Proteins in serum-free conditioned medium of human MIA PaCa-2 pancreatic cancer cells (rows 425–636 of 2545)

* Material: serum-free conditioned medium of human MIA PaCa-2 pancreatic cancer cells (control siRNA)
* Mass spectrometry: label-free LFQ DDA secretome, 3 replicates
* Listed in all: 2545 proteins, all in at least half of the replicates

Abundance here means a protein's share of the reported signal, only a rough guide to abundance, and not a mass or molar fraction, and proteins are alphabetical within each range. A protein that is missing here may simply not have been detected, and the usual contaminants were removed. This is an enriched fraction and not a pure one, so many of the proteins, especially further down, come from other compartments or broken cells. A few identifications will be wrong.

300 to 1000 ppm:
* DNA repair nuclease/redox regulator APEX1 (APEX1) | usual location: nucleus and nucleolus
* V-type proton ATPase subunit S1 (ATP6AP1) | usual location: endoplasmic reticulum and cytoplasmic vesicle
* Biotinidase (BTD) | usual location: secreted and extracellular space
* Cullin-associated NEDD8-dissociated protein 1 (CAND1) | usual location: cytoplasm and nucleus
* Macrophage-capping protein (CAPG) | usual location: nucleus and cytoplasm
* CD109 antigen (CD109) | usual location: cell membrane
* Calsyntenin-3 (CLSTN3) | usual location: postsynaptic cell membrane and endoplasmic reticulum
* Cystatin-B (CSTB) | usual location: cytoplasm and nucleus
* DNA fragmentation factor subunit alpha (DFFA) | usual location: cytoplasm
* ATP-dependent RNA helicase A (DHX9) | usual location: nucleus and nucleoplasm
* DnaJ homolog subfamily B member 11 (DNAJB11) | usual location: endoplasmic reticulum
* Deoxyribonuclease-2-alpha (DNASE2) | usual location: lysosome
* Destrin (DSTN)
* Cytoplasmic dynein 1 heavy chain 1 (DYNC1H1) | usual location: cytoplasm and cytoskeleton
* Endothelial differentiation-related factor 1 (EDF1) | usual location: cytoplasm and nucleus
* Eukaryotic translation initiation factor 3 subunit G (EIF3G) | usual location: cytoplasm and nucleus
* Eukaryotic translation initiation factor 3 subunit I (EIF3I) | usual location: cytoplasm
* Eukaryotic translation initiation factor 4H (EIF4H) | usual location: cytoplasm and perinuclear region
* Eukaryotic translation initiation factor 5 (EIF5) | usual location: cytoplasm
* Ephrin type-A receptor 4 (EPHA4) | usual location: cell membrane and cell projection
* N-acetylgalactosamine-6-sulfatase (GALNS) | usual location: lysosome
* Polypeptide N-acetylgalactosaminyltransferase 2 (GALNT2) | usual location: Golgi and secreted
* Neutral alpha-glucosidase AB (GANAB) | usual location: endoplasmic reticulum and Golgi
* 1,4-alpha-glucan-branching enzyme (GBE1)
* Eukaryotic peptide chain release factor GTP-binding subunit ERF3A (GSPT1)
* Glutathione synthetase (GSS)
* Histone H2A type 1-J (H2AC14/H2AC12/H2AJ/…) | usual location: nucleus and chromosome
* Interleukin enhancer-binding factor 2 (ILF2) | usual location: nucleus and nucleolus
* Inosine-5'-monophosphate dehydrogenase 2 (IMPDH2) | usual location: cytoplasm and nucleus
* Jupiter microtubule associated homolog 1 (JPT1) | usual location: nucleus and cytoplasm
* Galectin-3 (LGALS3) | usual location: cytoplasm and nucleus
* Microtubule-associated protein RP/EB family member 1 (MAPRE1) | usual location: cytoplasm and cytoskeleton
* Metallothionein-1E (MT1E)
* Myotrophin (MTPN) | usual location: cytoplasm and nucleus
* Myosin regulatory light chain 12A (MYL12A/MYL12B)
* Neuroblastoma suppressor of tumorigenicity 1 (NBL1) | usual location: secreted
* Platelet-activating factor acetylhydrolase IB subunit beta (PAFAH1B1) | usual location: cytoplasm and cytoskeleton
* Pterin-4-alpha-carbinolamine dehydratase (PCBD1) | usual location: cytoplasm and nucleus
* Programmed cell death 6-interacting protein (PDCD6IP) | usual location: cytoplasm and cytosol
* Phosphoribosylformylglycinamidine synthase (PFAS) | usual location: cytoplasm
* Perilipin-3 (PLIN3) | usual location: lipid droplet and endosome membrane
* Phospholipid transfer protein (PLTP) | usual location: secreted and nucleus
* Peptidyl-prolyl cis-trans isomerase G (PPIG) | usual location: nucleus
* Protein phosphatase 1G (PPM1G) | usual location: cytoplasm and membrane
* Proteasome subunit beta type-5 (PSMB5) | usual location: cytoplasm and nucleus
* Proteasome activator complex subunit 2 (PSME2)
* Histone-binding protein RBBP4 (RBBP4) | usual location: nucleus and chromosome
* RNA-binding protein 8A (RBM8A) | usual location: nucleus and cytoplasm
* Reticulocalbin-1 (RCN1) | usual location: endoplasmic reticulum
* Large ribosomal subunit protein uL1 (RPL10A) | usual location: cytoplasm
* Large ribosomal subunit protein uL11 (RPL12) | usual location: cytoplasm
* Small ribosomal subunit protein eS21 (RPS21) | usual location: cytoplasm and cytosol
* Septin-2 (SEPTIN2) | usual location: cytoplasm and cytoskeleton
* S-phase kinase-associated protein 1 (SKP1)
* Staphylococcal nuclease domain-containing protein 1 (SND1) | usual location: cytoplasm and nucleus
* U1 small nuclear ribonucleoprotein 70 kDa (SNRNP70) | usual location: nucleus and nucleoplasm
* NHP2-like protein 1 (SNU13) | usual location: nucleus and nucleolus
* Spermidine synthase (SRM)
* Lamina-associated polypeptide 2, isoform alpha (TMPO) | usual location: nucleus and chromosome
* Transportin-1 (TNPO1) | usual location: cytoplasm and nucleus
* Translin (TSN) | usual location: cytoplasm and nucleus
* Thioredoxin domain-containing protein 17 (TXNDC17) | usual location: cytoplasm
* Ubiquitin-conjugating enzyme E2 N (UBE2N) | usual location: nucleus and cytoplasm
* Ubiquitin carboxyl-terminal hydrolase 14 (USP14) | usual location: cytoplasm and cell membrane
* Vascular endothelial growth factor C (VEGFC) | usual location: secreted
* Y-box-binding protein 1 (YBX1) | usual location: cytoplasm and nucleus
* Zyxin (ZYX) | usual location: cytoplasm and cytoskeleton

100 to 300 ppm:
* Acetyl-CoA acetyltransferase, cytosolic (ACAT2) | usual location: cytoplasm and cytosol
* Adipogenesis regulatory factor (ADIRF) | usual location: nucleus
* Aminoacyl tRNA synthase complex-interacting multifunctional protein 1 (AIMP1) | usual location: nucleus and cytoplasm
* Adenylate kinase isoenzyme 1 (AK1) | usual location: cytoplasm
* Aldo-keto reductase family 1 member B1 (AKR1B1) | usual location: cytoplasm
* THO complex subunit 4 (ALYREF) | usual location: nucleus and cytoplasm
* Acidic leucine-rich nuclear phosphoprotein 32 family member E (ANP32E) | usual location: cytoplasm and nucleus
* Coatomer subunit delta (ARCN1) | usual location: cytoplasm and Golgi
* Actin-related protein 2/3 complex subunit 1B (ARPC1B) | usual location: cytoplasm and cytoskeleton
* Actin-related protein 2/3 complex subunit 2 (ARPC2) | usual location: cytoplasm and cytoskeleton
* Bcl-2-associated transcription factor 1 (BCLAF1) | usual location: cytoplasm and nucleus
* Transcription factor BTF3 (BTF3) | usual location: cytoplasm and nucleus
* Complement component 1 Q subcomponent-binding protein, mitochondrial (C1QBP) | usual location: mitochondrion and nucleus
* Complement C1s subcomponent (C1S) | usual location: secreted and cell surface
* Soluble calcium-activated nucleotidase 1 (CANT1) | usual location: endoplasmic reticulum and Golgi
* Calpain small subunit 1 (CAPNS1) | usual location: cytoplasm and cell membrane
* Caprin-1 (CAPRIN1) | usual location: cytoplasm and cytoplasmic ribonucleoprotein granule
* Caveolae-associated protein 1 (CAVIN1) | usual location: membrane and caveola
* Carbonyl reductase [NADPH] 1 (CBR1) | usual location: cytoplasm
* Complement factor B (CFB) | usual location: secreted and cell surface
* Cofilin-2 (CFL2) | usual location: nucleus and cytoplasm
* Cytosolic non-specific dipeptidase (CNDP2) | usual location: cytoplasm
* Coatomer subunit beta' (COPB2) | usual location: cytoplasm and cytosol
* Cold shock domain-containing protein E1 (CSDE1) | usual location: cytoplasm and stress granule
* Pro-cathepsin H (CTSH) | usual location: lysosome
* Protein CutA (CUTA)
* Cytochrome c (CYCS) | usual location: mitochondrion
* Dynactin subunit 2 (DCTN2) | usual location: cytoplasm and cytoskeleton
* N(G),N(G)-dimethylarginine dimethylaminohydrolase 1 (DDAH1)
* Probable ATP-dependent RNA helicase DDX17 (DDX17) | usual location: nucleus and nucleolus
* Nucleolar RNA helicase 2 (DDX21) | usual location: nucleus and nucleolus
* DnaJ homolog subfamily B member 1 (DNAJB1) | usual location: cytoplasm and nucleus
* 116 kDa U5 small nuclear ribonucleoprotein component (EFTUD2) | usual location: nucleus
* Eukaryotic translation initiation factor 2 subunit 2 (EIF2S2) | usual location: cytoplasm and cytosol
* Eukaryotic translation initiation factor 2 subunit 3 (EIF2S3/EIF2S3B) | usual location: cytoplasm and cytosol
* Eukaryotic translation initiation factor 3 subunit E (EIF3E) | usual location: cytoplasm and nucleus
* Eukaryotic translation initiation factor 3 subunit H (EIF3H) | usual location: cytoplasm
* Eukaryotic translation initiation factor 3 subunit J (EIF3J) | usual location: cytoplasm
* Eukaryotic translation initiation factor 3 subunit L (EIF3L) | usual location: cytoplasm
* Eukaryotic initiation factor 4A-III (EIF4A3) | usual location: nucleus and cytoplasm
* Eukaryotic translation initiation factor 6 (EIF6) | usual location: cytoplasm and nucleus
* ELAV-like protein 1 (ELAVL1) | usual location: cytoplasm and nucleus
* Elongin-C (ELOC) | usual location: nucleus
* Phenylalanine--tRNA ligase beta subunit (FARSB) | usual location: cytoplasm
* Farnesyl pyrophosphate synthase (FDPS) | usual location: cytoplasm
* Fumarate hydratase, mitochondrial (FH) | usual location: mitochondrion and cytoplasm
* Glucose-6-phosphate 1-dehydrogenase (G6PD) | usual location: cytoplasm and cytosol
* Galanin peptides (GAL) | usual location: secreted
* Lysosomal acid glucosylceramidase (GBA1) | usual location: lysosome
* Gem-associated protein 5 (GEMIN5) | usual location: nucleus and nucleoplasm
* Gamma-glutamylcyclotransferase (GGCT)
* Golgi apparatus protein 1 (GLG1) | usual location: Golgi and cytoplasm
* N-acetylglucosamine-6-sulfatase (GNS) | usual location: lysosome
* Glypican-1 (GPC1) | usual location: cell membrane and endosome
* Growth factor receptor-bound protein 2 (GRB2) | usual location: nucleus and cytoplasm
* Glutathione reductase, mitochondrial (GSR) | usual location: mitochondrion and cytoplasm
* Heterogeneous nuclear ribonucleoprotein F (HNRNPF) | usual location: nucleus and nucleoplasm
* Heterogeneous nuclear ribonucleoprotein R (HNRNPR) | usual location: nucleus and microsome
* Serine protease HTRA1 (HTRA1) | usual location: cell membrane and secreted
* Hypoxia up-regulated protein 1 (HYOU1) | usual location: endoplasmic reticulum
* Insulin-like growth factor-binding protein 2 (IGFBP2) | usual location: secreted
* Insulin-like growth factor-binding protein 4 (IGFBP4) | usual location: secreted
* Importin-9 (IPO9) | usual location: cytoplasm and nucleus
* Far upstream element-binding protein 2 (KHSRP) | usual location: nucleus and cytoplasm
* Kinesin-1 heavy chain (KIF5B) | usual location: cytoplasm and cytoskeleton
* Importin subunit alpha-1 (KPNA2) | usual location: cytoplasm and nucleus
* Importin subunit alpha-3 (KPNA4) | usual location: cytoplasm and nucleus
* LIM and SH3 domain protein 1 (LASP1) | usual location: cytoplasm and cell cortex
* LIM domain and actin-binding protein 1 (LIMA1) | usual location: cytoplasm and cell junction
* Leucine-rich repeat-containing protein 59 (LRRC59) | usual location: microsome membrane and endoplasmic reticulum
* Leucine-rich repeat flightless-interacting protein 1 (LRRFIP1) | usual location: nucleus and cytoplasm
* Putative RNA-binding protein Luc7-like 2 (LUC7L2) | usual location: nucleus and nucleoplasm
* Protein mago nashi homolog (MAGOH/MAGOHB) | usual location: nucleus and cytoplasm
* Methionine adenosyltransferase 2 subunit beta (MAT2B)
* DNA replication licensing factor MCM2 (MCM2) | usual location: nucleus and chromosome
* DNA replication licensing factor MCM3 (MCM3) | usual location: nucleus and chromosome
* Myeloid-derived growth factor (MYDGF) | usual location: secreted and endoplasmic reticulum
* NAD(P)H-hydrate epimerase (NAXE) | usual location: mitochondrion and secreted
* NAD(P)H dehydrogenase [quinone] 1 (NQO1) | usual location: cytoplasm and cytosol
* NSFL1 cofactor p47 (NSFL1C) | usual location: nucleus and Golgi
* ADP-sugar pyrophosphatase (NUDT5) | usual location: nucleus
* Ubiquitin thioesterase OTUB1 (OTUB1) | usual location: cytoplasm
* Poly(rC)-binding protein 2 (PCBP2) | usual location: nucleus and cytoplasm
* Platelet-derived growth factor C (PDGFC) | usual location: cytoplasm and cytosol
* Xaa-Pro dipeptidase (PEPD)
* Prefoldin subunit 2 (PFDN2) | usual location: nucleus and cytoplasm
* 6-phosphogluconolactonase (PGLS) | usual location: cytoplasm
* Serine/threonine-protein phosphatase PP1-alpha catalytic subunit (PPP1CA) | usual location: cytoplasm and nucleus
* Serine/threonine-protein phosphatase 2A catalytic subunit beta isoform (PPP2CB) | usual location: cytoplasm and nucleus
* Serine/threonine-protein phosphatase 2A 55 kDa regulatory subunit B alpha isoform (PPP2R2A)
* Pre-mRNA-processing factor 19 (PRPF19) | usual location: nucleus and nucleoplasm
* Ribose-phosphate pyrophosphokinase 2 (PRPS2)
* 26S proteasome regulatory subunit 7 (PSMC2) | usual location: cytoplasm
* 26S proteasome regulatory subunit 6B (PSMC4) | usual location: cytoplasm and nucleus
* 26S proteasome regulatory subunit 8 (PSMC5) | usual location: cytoplasm and nucleus
* 26S proteasome non-ATPase regulatory subunit 11 (PSMD11) | usual location: nucleus and cytoplasm
* 26S proteasome non-ATPase regulatory subunit 13 (PSMD13)
* 26S proteasome non-ATPase regulatory subunit 4 (PSMD4)
* 26S proteasome non-ATPase regulatory subunit 6 (PSMD6)
* Proteasome activator complex subunit 3 (PSME3) | usual location: nucleus and cytoplasm
* Phosphoserine phosphatase (PSPH) | usual location: cytoplasm and cytosol
* Poliovirus receptor (PVR) | usual location: cell membrane and secreted
* Glycogen phosphorylase, liver form (PYGL) | usual location: cytoplasm and cytosol
* Ras-related protein Rab-7a (RAB7A) | usual location: cytoplasmic vesicle and phagosome membrane
* Ran GTPase-activating protein 1 (RANGAP1) | usual location: cytoplasm and nucleus
* Arginine--tRNA ligase, cytoplasmic (RARS1) | usual location: cytoplasm and cytosol
* RNA-binding protein 3 (RBM3) | usual location: nucleus and cytoplasm
* Protein RCC2 (RCC2) | usual location: nucleus and nucleolus
* Ribonuclease T2 (RNASET2) | usual location: secreted and lysosome
* Aminopeptidase B (RNPEP) | usual location: secreted
* Large ribosomal subunit protein eL19 (RPL19) | usual location: cytoplasm
* Large ribosomal subunit protein uL4 (RPL4) | usual location: cytoplasm
* Large ribosomal subunit protein eL6 (RPL6) | usual location: cytoplasm and cytosol
* Small ribosomal subunit protein uS19 (RPS15) | usual location: cytoplasm
* Small ribosomal subunit protein uS3 (RPS3) | usual location: cytoplasm and nucleus
* Small ribosomal subunit protein eS6 (RPS6) | usual location: cytoplasm and nucleus
* Small ribosomal subunit protein eS8 (RPS8) | usual location: cytoplasm and membrane
* Ribosome-binding protein 1 (RRBP1) | usual location: endoplasmic reticulum
* Scaffold attachment factor B1 (SAFB) | usual location: nucleus
* Serine--tRNA ligase, cytoplasmic (SARS1) | usual location: cytoplasm and nucleus
* Semaphorin-3C (SEMA3C) | usual location: secreted
* Septin-7 (SEPTIN7) | usual location: cytoplasm and chromosome
* Splicing factor 3A subunit 1 (SF3A1) | usual location: nucleus
* Splicing factor 3A subunit 3 (SF3A3) | usual location: nucleus
* Splicing factor 3B subunit 2 (SF3B2) | usual location: nucleus
* Sialate O-acetylesterase (SIAE) | usual location: lysosome and cytoplasm
* STE20-like serine/threonine-protein kinase (SLK) | usual location: cytoplasm
* U5 small nuclear ribonucleoprotein 200 kDa helicase (SNRNP200) | usual location: nucleus
* Small nuclear ribonucleoprotein Sm D2 (SNRPD2) | usual location: cytoplasm and cytosol
* C-Jun-amino-terminal kinase-interacting protein 4 (SPAG9) | usual location: cytoplasm and perinuclear region
* Signal recognition particle 9 kDa protein (SRP9) | usual location: cytoplasm
* Serine/arginine repetitive matrix protein 2 (SRRM2) | usual location: nucleus
* Serine/arginine-rich splicing factor 3 (SRSF3) | usual location: nucleus and cytoplasm
* Serine/arginine-rich splicing factor 7 (SRSF7) | usual location: nucleus and cytoplasm
* FACT complex subunit SPT16 (SUPT16H) | usual location: nucleus and chromosome
* Thimet oligopeptidase (THOP1) | usual location: cytoplasm
* Thyroid hormone receptor-associated protein 3 (THRAP3) | usual location: nucleus and nucleoplasm
* Tumor protein D54 (TPD52L2)
* Cdc42-interacting protein 4 (TRIP10) | usual location: cytoplasm and cytoskeleton
* Tubulin beta-3 chain (TUBB3) | usual location: cytoplasm and cytoskeleton
* Tubulin beta-8 chain (TUBB8) | usual location: cytoplasm and cytoskeleton
* Twisted gastrulation protein homolog 1 (TWSG1) | usual location: secreted
* Splicing factor U2AF 65 kDa subunit (U2AF2) | usual location: nucleus
* Ubiquitin-conjugating enzyme E2 variant 1 (UBE2V1) | usual location: nucleus
* UTP--glucose-1-phosphate uridylyltransferase (UGP2) | usual location: cytoplasm